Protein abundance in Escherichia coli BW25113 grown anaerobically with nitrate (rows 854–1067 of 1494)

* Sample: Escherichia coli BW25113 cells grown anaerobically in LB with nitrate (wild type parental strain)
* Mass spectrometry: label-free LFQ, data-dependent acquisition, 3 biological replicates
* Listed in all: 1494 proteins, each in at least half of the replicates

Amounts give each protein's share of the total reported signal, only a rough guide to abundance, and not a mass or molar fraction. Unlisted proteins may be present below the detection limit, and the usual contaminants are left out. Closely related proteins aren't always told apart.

yfgM: 63 ppm; folP: 63 ppm; gpmB: 62 ppm; gstB: 62 ppm; rbsA: 62 ppm; ubiG: 62 ppm; yedP: 62 ppm; dnaA: 62 ppm; mdtE: 62 ppm; ybhG: 62 ppm; yheS: 61 ppm; yecD: 61 ppm; alaC: 61 ppm; yieP: 61 ppm; pcnB: 61 ppm; sufA: 61 ppm; lysC: 61 ppm; hxpB: 61 ppm; nadR: 61 ppm; gutQ: 61 ppm; rodZ: 61 ppm; speE: 61 ppm.
nemA: 61 ppm; hypE: 60 ppm; rsgA: 60 ppm; murQ: 60 ppm; fdoG: 60 ppm; mlaD: 60 ppm; ygaM: 60 ppm; ibpA: 60 ppm; wzzB: 59 ppm; rlmN: 59 ppm; fre: 58 ppm; amn: 58 ppm; rng: 58 ppm; yggN: 58 ppm; hemN: 58 ppm; gloB: 57 ppm; erfK: 57 ppm; nadC: 57 ppm; lexA: 57 ppm; ybhB: 57 ppm; murF: 57 ppm; fic: 56 ppm.
bamC: 56 ppm; hybA: 56 ppm; cspD: 56 ppm; ilvE: 56 ppm; yjaG: 56 ppm; damX: 56 ppm; hisG: 55 ppm; copA: 55 ppm; iadA: 55 ppm; nlpD: 55 ppm; hcxB: 55 ppm; nagD: 55 ppm; rfbC: 55 ppm; tesB: 54 ppm; yihX: 54 ppm; dhaL: 54 ppm; ubiI: 54 ppm; ilvB: 54 ppm; msrA: 54 ppm; yhcN: 54 ppm; creA: 54 ppm; cyoA: 53 ppm.
yheO: 53 ppm; yibL: 53 ppm; ppnP: 53 ppm; wecE: 53 ppm; ravA: 52 ppm; mukE: 52 ppm; wecC: 52 ppm; argR: 52 ppm; sufD: 52 ppm; yciI: 52 ppm; lpxA: 52 ppm; glnE: 52 ppm; tsaD: 52 ppm; xseB: 51 ppm; rbsK: 51 ppm; allR: 51 ppm; bhsA: 51 ppm; ygiS: 51 ppm; tyrR: 51 ppm; glgP: 51 ppm; yejL: 50 ppm; selB: 50 ppm.
ispH: 50 ppm; ydcY: 50 ppm, seen in 2 of 3; cysI: 50 ppm; rsmB: 49 ppm; ycfH: 49 ppm; potA: 49 ppm; trmB: 49 ppm; eutE: 49 ppm; alaA: 49 ppm; secG: 49 ppm; btuE: 49 ppm; folC: 49 ppm; dxr: 48 ppm; ykgF: 48 ppm; pth: 48 ppm; uvrD: 48 ppm; rlmB: 48 ppm; yihI: 48 ppm; sdaB: 48 ppm; nfo: 48 ppm; hybD: 48 ppm; zapD: 48 ppm.
hemE: 47 ppm; purH: 47 ppm; murB: 47 ppm; slyA: 47 ppm; yqfB: 47 ppm; nrdR: 47 ppm; ykgG: 47 ppm; yhhA: 47 ppm; zapA: 46 ppm; hisB: 46 ppm; manY: 46 ppm; queF: 46 ppm; oppD: 46 ppm; yaaA: 46 ppm; mppA: 46 ppm; hybO: 46 ppm; pliG: 45 ppm; prmA: 45 ppm; dtd: 45 ppm, seen in 2 of 3; galT: 45 ppm; yajG: 45 ppm; murI: 45 ppm.
yfhM: 45 ppm; maa: 45 ppm; ribB: 45 ppm; ttcA: 44 ppm; ykgE: 44 ppm; kdsC: 44 ppm; dppA: 44 ppm; queE: 44 ppm; yciT: 44 ppm; rstA: 44 ppm; yecA: 44 ppm; dolP: 44 ppm; ilvN: 44 ppm; ispB: 44 ppm; treA: 43 ppm; nuoI: 43 ppm; mscL: 43 ppm; pncC: 43 ppm; dmsA: 43 ppm; ytfQ: 43 ppm; menC: 43 ppm; ftsA: 42 ppm.
rcnB: 42 ppm; bepA: 42 ppm; dusA: 42 ppm; ptsN: 42 ppm; menD: 42 ppm; metH: 42 ppm; proV: 42 ppm; ung: 42 ppm; nuoE: 42 ppm; metE: 42 ppm; sohB: 41 ppm; thyA: 41 ppm; gltD: 41 ppm; bamD: 41 ppm; yebF: 41 ppm; yfaY: 41 ppm; ydjY: 41 ppm; malT: 41 ppm, seen in 2 of 3; ygiM: 40 ppm; hemX: 40 ppm; ygiB: 40 ppm; hexR: 40 ppm.
tdk: 40 ppm; carB: 40 ppm; rcsF: 40 ppm; zapE: 39 ppm, seen in 2 of 3; grxC: 39 ppm; pyrI: 39 ppm; cyoB: 39 ppm; dcuA: 38 ppm; qorB: 38 ppm; queA: 38 ppm; ygiF: 38 ppm; yfgD: 38 ppm; rhlE: 38 ppm; yfcD: 38 ppm; wbbK: 38 ppm; tyrA: 38 ppm; sspB: 37 ppm; cmoA: 37 ppm; zipA: 37 ppm; ydgJ: 37 ppm; tmk: 37 ppm; rdgB: 37 ppm.
glnD: 36 ppm; fkpB: 36 ppm; gcd: 36 ppm; modE: 36 ppm; secF: 36 ppm; yagU: 36 ppm; yqjC: 36 ppm; rna: 36 ppm; rlmE: 36 ppm; truB: 35 ppm; ycgL: 35 ppm; yqgE: 35 ppm; yjhU: 35 ppm; yjgR: 35 ppm; ygiC: 34 ppm; aroA: 34 ppm.